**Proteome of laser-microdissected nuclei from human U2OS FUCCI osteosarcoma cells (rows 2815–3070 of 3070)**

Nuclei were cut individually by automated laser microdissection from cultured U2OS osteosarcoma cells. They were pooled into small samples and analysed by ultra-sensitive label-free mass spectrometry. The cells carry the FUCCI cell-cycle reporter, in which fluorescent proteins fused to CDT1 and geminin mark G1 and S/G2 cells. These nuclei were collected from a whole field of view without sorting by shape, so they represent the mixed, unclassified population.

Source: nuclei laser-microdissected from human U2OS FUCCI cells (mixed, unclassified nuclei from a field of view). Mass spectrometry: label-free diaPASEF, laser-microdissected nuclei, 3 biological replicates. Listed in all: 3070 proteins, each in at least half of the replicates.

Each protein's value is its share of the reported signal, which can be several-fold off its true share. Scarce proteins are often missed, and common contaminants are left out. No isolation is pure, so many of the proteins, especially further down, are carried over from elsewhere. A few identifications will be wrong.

| gene | protein id | name | abundance (ppm) | detected in | usual location |
| --- | --- | --- | --- | --- | --- |
| AGTRAP | Q6RW13 | Type-1 angiotensin II receptor-associated protein | 32 | 2/3 | endoplasmic reticulum and Golgi |
| MICAL2 | O94851 | [F-actin]-monooxygenase MICAL2 | 32 | 2/3 | nucleus and cytoplasm |
| CANT1 | Q8WVQ1 | Soluble calcium-activated nucleotidase 1 | 32 | 2/3 | endoplasmic reticulum and Golgi |
| PPP3R1 | P63098 | Calcineurin subunit B type 1 | 32 | 2/3 | cytoplasm and cytosol |
| POLR3B | Q9NW08 | DNA-directed RNA polymerase III subunit RPC2 | 32 | 2/3 | nucleus and cytoplasm |
| RSU1 | Q15404 | Ras suppressor protein 1 | 32 | 2/3 |  |
| PQBP1 | O60828 | Polyglutamine-binding protein 1 | 32 | 2/3 | nucleus and cytoplasmic granule |
| TCAF1 | Q9Y4C2 | TRPM8 channel-associated factor 1 | 32 | 2/3 | cell membrane |
| COL12A1 | Q99715 | Collagen alpha-1(XII) chain | 32 | 2/3 | secreted and extracellular space |
| ESCO2 | Q56NI9 | N-acetyltransferase ESCO2 | 32 | 2/3 | nucleus and chromosome |
| ARID4A | P29374 | AT-rich interactive domain-containing protein 4A | 32 | 2/3 | nucleus |
| YTHDF1 | Q9BYJ9 | YTH domain-containing family protein 1 | 32 | 2/3 | cytoplasm and p-body |
| USP34 | Q70CQ2 | Ubiquitin carboxyl-terminal hydrolase 34 | 32 | 2/3 |  |
| SQSTM1 | Q13501 | Sequestosome-1 | 32 | 2/3 | cytoplasmic vesicle and autophagosome |
| SLC12A2 | P55011 | Solute carrier family 12 member 2 | 32 | 2/3 | basolateral cell membrane |
| HEBP1 | Q9NRV9 | Heme-binding protein 1 | 32 | 2/3 | cytoplasm |
| EIF2B5 | Q13144 | Translation initiation factor eIF2B subunit epsilon | 32 | 2/3 | cytoplasm and cytosol |
| THAP12 | O43422 | 52 kDa repressor of the inhibitor of the protein kinase | 32 | 2/3 |  |
| PATZ1 | Q9HBE1 | POZ-, AT hook-, and zinc finger-containing protein 1 | 32 | 2/3 | nucleus |
| TAGLN | Q01995 | Transgelin | 32 | 2/3 | cytoplasm |
| PLCG1 | P19174 | 1-phosphatidylinositol 4,5-bisphosphate phosphodiesterase gamma-1 | 32 | 2/3 | cell projection and lamellipodium |
| TSEN54 | Q7Z6J9 | tRNA-splicing endonuclease subunit Sen54 | 32 | 2/3 | nucleus and nucleolus |
| TWF2 | Q6IBS0 | Twinfilin-2 | 32 | 2/3 | cytoplasm and cytoskeleton |
| RSRC2 | Q7L4I2 | Arginine/serine-rich coiled-coil protein 2 | 32 | 2/3 |  |
| PNPLA6 | Q8IY17 | Patatin-like phospholipase domain-containing protein 6 | 32 | 3/3 | endoplasmic reticulum |
| KLC2 | Q9H0B6 | Kinesin light chain 2 | 32 | 2/3 | cytoplasm and cytoskeleton |
| UBL7 | Q96S82 | Ubiquitin-like protein 7 | 32 | 2/3 |  |
| ANKRD1 | Q15327 | Ankyrin repeat domain-containing protein 1 | 31 | 2/3 | nucleus |
| DNAJC1 | Q96KC8 | DnaJ homolog subfamily C member 1 | 31 | 2/3 | endoplasmic reticulum and nucleus |
| OSBP | P22059 | Oxysterol-binding protein 1 | 31 | 2/3 | cytoplasm and cytosol |
| TMED7 | Q9Y3B3 | Transmembrane emp24 domain-containing protein 7 | 31 | 2/3 | endoplasmic reticulum and Golgi |
| RPAP3 | Q9H6T3 | RNA polymerase II-associated protein 3 | 31 | 2/3 |  |
| ADK | P55263 | Adenosine kinase | 31 | 2/3 | nucleus and cytoplasm |
| SYNJ1 | O43426 | Synaptojanin-1 | 31 | 2/3 | cytoplasm and perinuclear region |
| KNL1 | Q8NG31 | Outer kinetochore KNL1 complex subunit KNL1 | 31 | 2/3 | nucleus and chromosome |
| STXBP2 | Q15833 | Syntaxin-binding protein 2 | 31 | 2/3 |  |
| ZC3HC1 | Q86WB0 | Zinc finger C3HC-type protein 1 | 31 | 2/3 | nucleus |
| AP3M1 | Q9Y2T2 | AP-3 complex subunit mu-1 | 31 | 3/3 | Golgi and cytoplasmic vesicle membrane |
| NEMF | O60524 | Ribosome quality control complex subunit NEMF | 31 | 2/3 | cytoplasm and cytosol |
| NUF2 | Q9BZD4 | Kinetochore protein Nuf2 | 31 | 2/3 | nucleus and chromosome |
| VIPAS39 | Q9H9C1 | Spermatogenesis-defective protein 39 homolog | 31 | 2/3 | cytoplasm and cytoplasmic vesicle |
| TBPL1 | P62380 | TATA box-binding protein-like 1 | 31 | 2/3 | cytoplasm and nucleus |
| DNAJC10 | Q8IXB1 | DnaJ homolog subfamily C member 10 | 31 | 2/3 | endoplasmic reticulum |
| PDPR | Q8NCN5 | Pyruvate dehydrogenase phosphatase regulatory subunit, mitochondrial | 31 | 2/3 | mitochondrion |
| MRC2 | Q9UBG0 | C-type mannose receptor 2 | 31 | 2/3 | membrane |
| COG7 | P83436 | Conserved oligomeric Golgi complex subunit 7 | 31 | 2/3 | Golgi |
| COX7C | P15954 | Cytochrome c oxidase subunit 7C, mitochondrial | 31 | 2/3 | mitochondrion |
| FBXO22 | Q8NEZ5 | F-box only protein 22 | 31 | 2/3 | cytoplasm and nucleus |
| RMI1 | Q9H9A7 | RecQ-mediated genome instability protein 1 | 30 | 2/3 | nucleus |
| EPS15L1 | Q9UBC2 | Epidermal growth factor receptor substrate 15-like 1 | 30 | 2/3 | cell membrane and nucleus |
| NDN | Q99608 | Necdin | 30 | 2/3 | perikaryon and nucleus |
| DNMT3A | Q9Y6K1 | DNA (cytosine-5)-methyltransferase 3A | 30 | 2/3 | nucleus and chromosome |
| DDI2 | Q5TDH0 | Protein DDI1 homolog 2 | 30 | 2/3 | cytoplasm and cytosol |
| TEX264 | Q9Y6I9 | Testis-expressed protein 264 | 30 | 2/3 | endoplasmic reticulum and cytoplasmic vesicle |
| POLE4 | Q9NR33 | DNA polymerase epsilon subunit 4 | 30 | 2/3 | nucleus |
| CAMK2G | Q13555 | Calcium/calmodulin-dependent protein kinase type II subunit gamma | 30 | 2/3 | sarcoplasmic reticulum membrane |
| NXN | Q6DKJ4 | Nucleoredoxin | 30 | 2/3 | cytoplasm and cytosol |
| SENP1 | Q9P0U3 | Sentrin-specific protease 1 | 30 | 2/3 | nucleus and cytoplasm |
| SLC12A4 | Q9UP95 | Solute carrier family 12 member 4 | 30 | 2/3 | cell membrane |
| SEPTIN8 | Q92599 | Septin-8 | 30 | 2/3 | cytoplasm and cytoskeleton |
| ATP2C1 | P98194 | Calcium-transporting ATPase type 2C member 1 | 30 | 2/3 | Golgi |
| ZHX1 | Q9UKY1 | Zinc fingers and homeoboxes protein 1 | 30 | 2/3 | nucleus |
| ZFAND1 | Q8TCF1 | AN1-type zinc finger protein 1 | 30 | 2/3 | cytoplasm and stress granule |
| VRK3 | Q8IV63 | Serine/threonine-protein kinase VRK3 | 30 | 2/3 | nucleus and cytoplasm |
| GCLC | P48506 | Glutamate--cysteine ligase catalytic subunit | 30 | 2/3 |  |
| ENO2 | P09104 | Gamma-enolase | 30 | 2/3 | cytoplasm and cell membrane |
| NUDT5 | Q9UKK9 | ADP-sugar pyrophosphatase | 30 | 2/3 | nucleus |
| DCPS | Q96C86 | m7GpppX diphosphatase | 30 | 2/3 | cytoplasm and nucleus |
| MRPL15 | Q9P015 | Large ribosomal subunit protein uL15m | 29 | 2/3 | mitochondrion |
| IQGAP3 | Q86VI3 | Ras GTPase-activating-like protein IQGAP3 | 29 | 2/3 |  |
| WDR4 | P57081 | tRNA (guanine-N(7)-)-methyltransferase non-catalytic subunit WDR4 | 29 | 2/3 | nucleus and chromosome |
| TOMM5 | Q8N4H5 | Mitochondrial import receptor subunit TOM5 homolog | 29 | 2/3 | mitochondrion |
| BCL11B | Q9C0K0 | B-cell lymphoma/leukemia 11B | 29 | 2/3 | nucleus |
| TRIP6 | Q15654 | Thyroid receptor-interacting protein 6 | 29 | 2/3 | cytoplasm and cytoskeleton |
| RDH14 | Q9HBH5 | Retinol dehydrogenase 14 | 29 | 2/3 |  |
| SCAMP3 | O14828 | Secretory carrier-associated membrane protein 3 | 29 | 3/3 | membrane |
| MOCS2 | O96007 | Molybdopterin synthase catalytic subunit | 29 | 2/3 | cytoplasm and cytosol |
| APIP | Q96GX9 | Methylthioribulose-1-phosphate dehydratase | 29 | 2/3 | cytoplasm |
| ZNF687 | Q8N1G0 | Zinc finger protein 687 | 29 | 2/3 | cytoplasm and nucleus |
| CIAPIN1 | Q6FI81 | Anamorsin | 29 | 2/3 | cytoplasm and nucleus |
| DHX34 | Q14147 | Probable ATP-dependent RNA helicase DHX34 | 29 | 2/3 |  |
| ABLIM1 | O14639 | Actin-binding LIM protein 1 | 29 | 2/3 | cytoplasm and cytoskeleton |
| RIC8A | Q9NPQ8 | Chaperone Ric-8A | 29 | 2/3 | cytoplasm and cell cortex |
| ANAPC1 | Q9H1A4 | Anaphase-promoting complex subunit 1 | 28 | 2/3 |  |
| STOM | P27105 | Stomatin | 28 | 2/3 | cell membrane and cytoplasm |
| DHX35 | Q9H5Z1 | Probable ATP-dependent RNA helicase DHX35 | 28 | 2/3 |  |
| NDUFB5 | O43674 | NADH dehydrogenase [ubiquinone] 1 beta subcomplex subunit 5, mitochondrial | 28 | 2/3 | mitochondrion |
| PPP4R2 | Q9NY27 | Serine/threonine-protein phosphatase 4 regulatory subunit 2 | 28 | 2/3 | cytoplasm and cytoskeleton |
| C19orf47 | Q8N9M1 | Uncharacterized protein C19orf47 | 28 | 2/3 |  |
| SMAP | O00193 | Small acidic protein | 28 | 3/3 |  |
| AP1G2 | O75843 | AP-1 complex subunit gamma-like 2 | 28 | 2/3 | Golgi and cytoplasmic vesicle membrane |
| STX12 | Q86Y82 | Syntaxin-12 | 28 | 2/3 | endosome membrane and Golgi |
| LDLR | P01130 | Low-density lipoprotein receptor | 28 | 2/3 | cell membrane and membrane |
| TBCD | Q9BTW9 | Tubulin-specific chaperone D | 28 | 2/3 | cell junction and tight junction |
| NDUFS7 | O75251 | NADH dehydrogenase [ubiquinone] iron-sulfur protein 7, mitochondrial | 28 | 2/3 | mitochondrion |
| IFT25 | Q9Y547 | Intraflagellar transport protein 25 homolog | 28 | 2/3 | cell projection and cilium |
| NDUFA10 | O95299 | NADH dehydrogenase [ubiquinone] 1 alpha subcomplex subunit 10, mitochondrial | 28 | 2/3 | mitochondrion |
| UBAP2 | Q5T6F2 | Ubiquitin-associated protein 2 | 28 | 2/3 | nucleus and chromosome |
| INTS6 | Q9UL03 | Integrator complex subunit 6 | 28 | 2/3 | nucleus and chromosome |
| ITGAV | P06756 | Integrin alpha-V | 27 | 2/3 | cell membrane and cell junction |
| CAPZA2 | P47755 | F-actin-capping protein subunit alpha-2 | 27 | 2/3 |  |
| RAD17 | O75943 | Cell cycle checkpoint protein RAD17 | 27 | 2/3 | nucleus and chromosome |
| UCHL3 | P15374 | Ubiquitin carboxyl-terminal hydrolase isozyme L3 | 27 | 2/3 | cytoplasm |
| ALKBH2 | Q6NS38 | DNA oxidative demethylase ALKBH2 | 27 | 2/3 | nucleus and nucleolus |
| NCAM1 | P13591 | Neural cell adhesion molecule 1 | 27 | 2/3 | cell membrane and secreted |
| ATP6V1H | Q9UI12 | V-type proton ATPase subunit H | 27 | 3/3 | cytoplasmic vesicle and clathrin-coated vesicle membrane |
| ANKFY1 | Q9P2R3 | Rabankyrin-5 | 27 | 2/3 | cytoplasm and endosome membrane |
| GNPNAT1 | Q96EK6 | Glucosamine 6-phosphate N-acetyltransferase | 27 | 3/3 | Golgi and endosome membrane |
| CTDP1 | Q9Y5B0 | RNA polymerase II subunit A C-terminal domain phosphatase | 27 | 2/3 | nucleus and cytoplasm |
| NIBAN2 | Q96TA1 | Protein Niban 2 | 27 | 2/3 | cytoplasm and cytosol |
| BARD1 | Q99728 | BRCA1-associated RING domain protein 1 | 27 | 2/3 | nucleus |
| EEFSEC | P57772 | Selenocysteine-specific elongation factor | 27 | 2/3 | cytoplasm and nucleus |
| RANBP9 | Q96S59 | Ran-binding protein 9 | 27 | 2/3 | cytoplasm and nucleus |
| SDF2L1 | Q9HCN8 | Stromal cell-derived factor 2-like protein 1 | 26 | 2/3 | endoplasmic reticulum |
| SLBP | Q14493 | Histone RNA hairpin-binding protein | 26 | 2/3 | cytoplasm and nucleus |
| CRYAB | P02511 | Alpha-crystallin B chain | 26 | 2/3 | cytoplasm and nucleus |
| AP3D1 | O14617 | AP-3 complex subunit delta-1 | 26 | 2/3 | cytoplasm and Golgi |
| HPRT1 | P00492 | Hypoxanthine-guanine phosphoribosyltransferase | 26 | 2/3 | cytoplasm |
| NDUFA7 | O95182 | NADH dehydrogenase [ubiquinone] 1 alpha subcomplex subunit 7 | 26 | 2/3 | mitochondrion |
| HERC4 | Q5GLZ8 | Probable E3 ubiquitin-protein ligase HERC4 | 26 | 2/3 | cytoplasm and cytosol |
| ZBTB20 | Q9HC78 | Zinc finger and BTB domain-containing protein 20 | 26 | 2/3 | nucleus |
| YME1L1 | Q96TA2 | ATP-dependent zinc metalloprotease YME1L1 | 26 | 2/3 | mitochondrion |
| MVK | Q03426 | Mevalonate kinase | 26 | 2/3 | cytoplasm and peroxisome |
| MRPS17 | Q9Y2R5 | Small ribosomal subunit protein uS17m | 26 | 3/3 | mitochondrion |
| FLYWCH1 | Q4VC44 | FLYWCH-type zinc finger-containing protein 1 | 26 | 2/3 | nucleus and chromosome |
| NEFL | P07196 | Neurofilament light polypeptide | 26 | 2/3 | cell projection and axon |
| TBL2 | Q9Y4P3 | Transducin beta-like protein 2 | 26 | 2/3 |  |
| CUSTOS | Q96C57 | Protein CUSTOS | 26 | 2/3 | nucleus |
| ZW10 | O43264 | Centromere/kinetochore protein zw10 homolog | 26 | 2/3 | cytoplasm and endoplasmic reticulum |
| AMMECR1L | Q6DCA0 | AMMECR1-like protein | 25 | 2/3 |  |
| PKP2 | Q99959 | Plakophilin-2 | 25 | 2/3 | nucleus and cell junction |
| NAA10 | P41227 | N-alpha-acetyltransferase 10 | 25 | 2/3 | cytoplasm and nucleus |
| RNF216 | Q9NWF9 | E3 ubiquitin-protein ligase RNF216 | 25 | 2/3 | cytoplasm and cytoplasmic vesicle |
| RAD51AP1 | Q96B01 | RAD51-associated protein 1 | 25 | 2/3 | chromosome and nucleus |
| FN1 | P02751 | Fibronectin | 25 | 2/3 | secreted and extracellular space |
| RTN3 | O95197 | Reticulon-3 | 25 | 2/3 | endoplasmic reticulum and Golgi |
| NKAP | Q8N5F7 | NF-kappa-B-activating protein | 25 | 2/3 | nucleus |
| LUZP1 | Q86V48 | Leucine zipper protein 1 | 25 | 2/3 | cytoplasm and cytoskeleton |
| CYHR1 | Q6ZMK1 | Cysteine and histidine-rich protein 1 | 25 | 2/3 |  |
| KDELR1 | P24390 | ER lumen protein-retaining receptor 1 | 24 | 3/3 | Golgi and cytoplasmic vesicle |
| OGFOD1 | Q8N543 | Prolyl 3-hydroxylase OGFOD1 | 24 | 2/3 | cytoplasm and nucleus |
| POP5 | Q969H6 | Ribonuclease P/MRP protein subunit POP5 | 24 | 2/3 | nucleus and nucleolus |
| SPAG7 | O75391 | Sperm-associated antigen 7 | 24 | 2/3 | nucleus |
| ASF1B | Q9NVP2 | Histone chaperone ASF1B | 24 | 3/3 | nucleus and cytoplasm |
| CARHSP1 | Q9Y2V2 | Calcium-regulated heat-stable protein 1 | 24 | 2/3 | cytoplasm and p-body |
| TRIM23 | P36406 | E3 ubiquitin-protein ligase TRIM23 | 24 | 2/3 | cytoplasm and endomembrane system |
| EMSY | Q7Z589 | BRCA2-interacting transcriptional repressor EMSY | 24 | 2/3 | nucleus |
| CLASP1 | Q7Z460 | CLIP-associating protein 1 | 24 | 2/3 | cytoplasm and cytoskeleton |
| PLS3 | P13797 | Plastin-3 | 24 | 2/3 | cytoplasm |
| ARL2 | P36404 | ADP-ribosylation factor-like protein 2 | 24 | 2/3 | mitochondrion and cytoplasm |
| RAB6B | Q9NRW1 | Ras-related protein Rab-6B | 24 | 2/3 | Golgi and endoplasmic reticulum |
| MRPL48 | Q96GC5 | Large ribosomal subunit protein mL48 | 24 | 2/3 | mitochondrion |
| ISCA2 | Q86U28 | Iron-sulfur cluster assembly 2 homolog, mitochondrial | 24 | 2/3 | mitochondrion |
| ARMCX3 | Q9UH62 | Armadillo repeat-containing X-linked protein 3 | 24 | 2/3 | mitochondrion and cytoplasm |
| MMUT | P22033 | Methylmalonyl-CoA mutase, mitochondrial | 24 | 3/3 | mitochondrion and cytoplasm |
| S100A16 | Q96FQ6 | Protein S100-A16 | 23 | 2/3 | nucleus and nucleolus |
| MRPS5 | P82675 | Small ribosomal subunit protein uS5m | 23 | 2/3 | mitochondrion |
| SEC23B | Q15437 | Protein transport protein Sec23B | 23 | 2/3 | cytoplasmic vesicle and copii-coated vesicle membrane |
| DIABLO | Q9NR28 | Diablo IAP-binding mitochondrial protein | 23 | 2/3 | mitochondrion and cytoplasm |
| PLOD2 | O00469 | Procollagen-lysine,2-oxoglutarate 5-dioxygenase 2 | 23 | 2/3 | rough endoplasmic reticulum membrane |
| ZNF280C | Q8ND82 | Zinc finger protein 280C | 23 | 2/3 | nucleus |
| NUCB1 | Q02818 | Nucleobindin-1 | 23 | 2/3 | Golgi and cytoplasm |
| ING3 | Q9NXR8 | Inhibitor of growth protein 3 | 23 | 2/3 | nucleus |
| L3MBTL3 | Q96JM7 | Lethal(3)malignant brain tumor-like protein 3 | 22 | 2/3 | nucleus |
| STK24 | Q9Y6E0 | Serine/threonine-protein kinase 24 | 22 | 2/3 | cytoplasm and nucleus |
| MRI1 | Q9BV20 | Methylthioribose-1-phosphate isomerase | 22 | 2/3 | nucleus and cytoplasm |
| MRPL49 | Q13405 | Large ribosomal subunit protein mL49 | 22 | 2/3 | mitochondrion |
| DBNL | Q9UJU6 | Drebrin-like protein | 22 | 2/3 | cytoplasm and cytoskeleton |
| SOD2 | P04179 | Superoxide dismutase [Mn], mitochondrial | 22 | 2/3 | mitochondrion |
| FERMT2 | Q96AC1 | Fermitin family homolog 2 | 22 | 2/3 | cytoplasm and cell cortex |
| NMD3 | Q96D46 | 60S ribosomal export protein NMD3 | 22 | 2/3 | cytoplasm and nucleus |
| GMEB1 | Q9Y692 | Glucocorticoid modulatory element-binding protein 1 | 22 | 2/3 | nucleus and cytoplasm |
| KDM5C/KDM5D | P41229 | Lysine-specific demethylase 5C | 22 | 2/3 | nucleus |
| PPP2R5C/PPP2R5D | Q13362 | Serine/threonine-protein phosphatase 2A 56 kDa regulatory subunit gamma isoform | 21 | 2/3 | nucleus and chromosome |
| RGS10 | O43665 | Regulator of G-protein signaling 10 | 21 | 2/3 | cytoplasm and cytosol |
| AKAP12 | Q02952 | A-kinase anchor protein 12 | 21 | 2/3 | cytoplasm and cell cortex |
| BIRC5 | O15392 | Baculoviral IAP repeat-containing protein 5 | 21 | 2/3 | cytoplasm and nucleus |
| BICD2 | Q8TD16 | Protein bicaudal D homolog 2 | 21 | 2/3 | Golgi and cytoplasm |
| YIF1B | Q5BJH7 | Protein YIF1B | 21 | 2/3 | endoplasmic reticulum and Golgi |
| DARS2 | Q6PI48 | Aspartate--tRNA ligase, mitochondrial | 21 | 2/3 | mitochondrion |
| CLPB | Q9H078 | Mitochondrial disaggregase | 21 | 2/3 | mitochondrion |
| TUBGCP2 | Q9BSJ2 | Gamma-tubulin complex component 2 | 21 | 2/3 | cytoplasm and cytoskeleton |
| MFSD10 | Q14728 | Major facilitator superfamily domain-containing protein 10 | 21 | 2/3 | nucleus and cell membrane |
| TRMT1L | Q7Z2T5 | tRNA (guanine(27)-N(2))-dimethyltransferase | 20 | 2/3 | nucleus and nucleolus |
| CPSF4 | O95639 | Cleavage and polyadenylation specificity factor subunit 4 | 20 | 2/3 | nucleus |
| ATRIP | Q8WXE1 | ATR-interacting protein | 20 | 2/3 | nucleus |
| POP7 | O75817 | Ribonuclease P protein subunit p20 | 20 | 2/3 | nucleus and nucleolus |
| IKBIP | Q70UQ0 | Inhibitor of nuclear factor kappa-B kinase-interacting protein | 20 | 2/3 | endoplasmic reticulum |
| KIF20B | Q96Q89 | Kinesin-like protein KIF20B | 20 | 2/3 | nucleus and cytoplasm |
| CHAF1A | Q13111 | Chromatin assembly factor 1 subunit A | 20 | 2/3 | nucleus |
| SERPINB6 | P35237 | Serpin B6 | 20 | 2/3 | cytoplasm |
| MRPL23 | Q16540 | Large ribosomal subunit protein uL23m | 20 | 2/3 | mitochondrion |
| TSPYL1 | Q9H0U9 | Testis-specific Y-encoded-like protein 1 | 20 | 2/3 | nucleus and nucleolus |
| DYNC1LI2 | O43237 | Cytoplasmic dynein 1 light intermediate chain 2 | 20 | 2/3 | cytoplasm and cytoskeleton |
| CDYL | Q9Y232 | Chromodomain Y-like protein | 19 | 2/3 | nucleus and chromosome |
| RO60 | P10155 | RNA-binding protein RO60 | 19 | 2/3 | cytoplasm |
| CAV1 | Q03135 | Caveolin-1 | 19 | 2/3 | Golgi and cell membrane |
| SYNPO | Q8N3V7 | Synaptopodin | 19 | 2/3 | cytoplasm and cytoskeleton |
| RAB27A | P51159 | Ras-related protein Rab-27A | 19 | 2/3 | membrane and melanosome |
| PARP14 | Q460N5 | Protein mono-ADP-ribosyltransferase PARP14 | 19 | 2/3 | nucleus and cytoplasm |
| CNOT7 | Q9UIV1 | CCR4-NOT transcription complex subunit 7 | 19 | 2/3 | nucleus and cytoplasm |
| SHTN1 | A0MZ66 | Shootin-1 | 19 | 2/3 | perikaryon and cell projection |
| USP8 | P40818 | Ubiquitin carboxyl-terminal hydrolase 8 | 19 | 2/3 | cytoplasm and nucleus |
| GPHN | Q9NQX3 | Gephyrin | 19 | 2/3 | postsynaptic cell membrane and cell membrane |
| UROD | P06132 | Uroporphyrinogen decarboxylase | 19 | 2/3 | cytoplasm and cytosol |
| GOLIM4 | O00461 | Golgi integral membrane protein 4 | 18 | 2/3 | Golgi and endosome membrane |
| ATAD1 | Q8NBU5 | Outer mitochondrial transmembrane helix translocase | 18 | 2/3 | mitochondrion and peroxisome |
| LZIC | Q8WZA0 | Protein LZIC | 18 | 2/3 |  |
| NSMCE1 | Q8WV22 | Non-structural maintenance of chromosomes element 1 homolog | 18 | 2/3 | nucleus and chromosome |
| NUDCD3 | Q8IVD9 | NudC domain-containing protein 3 | 18 | 3/3 |  |
| MCCC2 | Q9HCC0 | Methylcrotonoyl-CoA carboxylase beta chain, mitochondrial | 18 | 2/3 | mitochondrion |
| PPP6R3 | Q5H9R7 | Serine/threonine-protein phosphatase 6 regulatory subunit 3 | 18 | 2/3 | cytoplasm and nucleus |
| LENG8 | Q96PV6 | Leukocyte receptor cluster member 8 | 18 | 2/3 |  |
| AFDN | P55196 | Afadin | 18 | 2/3 | cell junction and adherens junction |
| PMM1 | Q92871 | Phosphomannomutase 1 | 18 | 2/3 | cytoplasm |
| IARS2 | Q9NSE4 | Isoleucine--tRNA ligase, mitochondrial | 18 | 2/3 | mitochondrion |
| PLIN3 | O60664 | Perilipin-3 | 18 | 2/3 | lipid droplet and endosome membrane |
| ACTR8 | Q9H981 | Actin-related protein 8 | 17 | 2/3 | nucleus and chromosome |
| SETMAR | Q53H47 | Histone-lysine N-methyltransferase SETMAR | 17 | 2/3 | nucleus and chromosome |
| CDK2AP1 | O14519 | Cyclin-dependent kinase 2-associated protein 1 | 17 | 2/3 | nucleus and chromosome |
| PARVA | Q9NVD7 | Alpha-parvin | 17 | 2/3 | cell junction and focal adhesion |
| TMEM11 | P17152 | Transmembrane protein 11, mitochondrial | 17 | 2/3 | mitochondrion |
| FAM98A | Q8NCA5 | Protein FAM98A | 17 | 2/3 |  |
| LAMB3 | Q13751 | Laminin subunit beta-3 | 17 | 2/3 | secreted and extracellular space |
| ATXN3 | P54252 | Ataxin-3 | 17 | 2/3 | nucleus and lysosome |
| CDK5RAP3 | Q96JB5 | CDK5 regulatory subunit-associated protein 3 | 16 | 2/3 | endoplasmic reticulum and cytoplasm |
| FGF2 | P09038 | Fibroblast growth factor 2 | 16 | 2/3 | secreted and nucleus |
| HMOX1 | P09601 | Heme oxygenase 1 | 16 | 2/3 | endoplasmic reticulum |
| TPD52 | P55327 | Tumor protein D52 | 16 | 2/3 |  |
| ZNF217 | O75362 | Zinc finger protein 217 | 16 | 2/3 | nucleus |
| B3GAT3 | O94766 | Galactosylgalactosylxylosylprotein 3-beta-glucuronosyltransferase 3 | 16 | 2/3 | Golgi |
| GLIPR2 | Q9H4G4 | Golgi-associated plant pathogenesis-related protein 1 | 16 | 2/3 | Golgi |
| RPS6KA1 | Q15418 | Ribosomal protein S6 kinase alpha-1 | 16 | 2/3 | nucleus and cytoplasm |
| DDRGK1 | Q96HY6 | DDRGK domain-containing protein 1 | 16 | 2/3 | endoplasmic reticulum |
| CD44 | P16070 | CD44 antigen | 16 | 2/3 | cell membrane and cell projection |
| ARID4B | Q4LE39 | AT-rich interactive domain-containing protein 4B | 16 | 2/3 | nucleus and cytoplasm |
| ABR | Q12979 | Active breakpoint cluster region-related protein | 16 | 2/3 | cell projection and dendritic spine |
| MTX1 | Q13505 | Metaxin-1 | 15 | 2/3 | membrane and mitochondrion |
| SUMO3 | P55854 | Small ubiquitin-related modifier 3 | 15 | 2/3 | cytoplasm and nucleus |
| GSTK1 | Q9Y2Q3 | Glutathione S-transferase kappa 1 | 15 | 2/3 | peroxisome |
| STXBP3 | O00186 | Syntaxin-binding protein 3 | 15 | 2/3 | cytoplasm and cytosol |
| TIPIN | Q9BVW5 | TIMELESS-interacting protein | 14 | 2/3 | cytoplasm and nucleus |
| TFPT | P0C1Z6 | TCF3 fusion partner | 14 | 2/3 | nucleus |
| FIS1 | Q9Y3D6 | Mitochondrial fission 1 protein | 13 | 2/3 | mitochondrion and peroxisome |
| FIGNL1 | Q6PIW4 | Fidgetin-like protein 1 | 13 | 2/3 | nucleus and cytoplasm |
| SEC14L2 | O76054 | SEC14-like protein 2 | 13 | 2/3 | cytoplasm and nucleus |
| RMDN1 | Q96DB5 | Regulator of microtubule dynamics protein 1 | 13 | 2/3 | cytoplasm and cytoskeleton |
| YIPF5 | Q969M3 | Protein YIPF5 | 13 | 2/3 | endoplasmic reticulum and Golgi |
| SRP19 | P09132 | Signal recognition particle 19 kDa protein | 12 | 2/3 | cytoplasm and nucleus |
| EGR1 | P18146 | Early growth response protein 1 | 11 | 2/3 | nucleus and cytoplasm |
| NF1 | P21359 | Neurofibromin | 11 | 2/3 | nucleus and nucleolus |
| TAP1 | Q03518 | Antigen peptide transporter 1 | 11 | 2/3 | endoplasmic reticulum |
| SERPINE2 | P07093 | Glia-derived nexin | 11 | 2/3 | secreted and extracellular space |
| MAEA | Q7L5Y9 | E3 ubiquitin-protein transferase MAEA | 11 | 2/3 | cytoplasm and nucleus |
| DNA2 | P51530 | DNA replication ATP-dependent helicase/nuclease DNA2 | 11 | 2/3 | nucleus and mitochondrion |
| ZEB1 | P37275 | Zinc finger E-box-binding homeobox 1 | 11 | 2/3 | nucleus |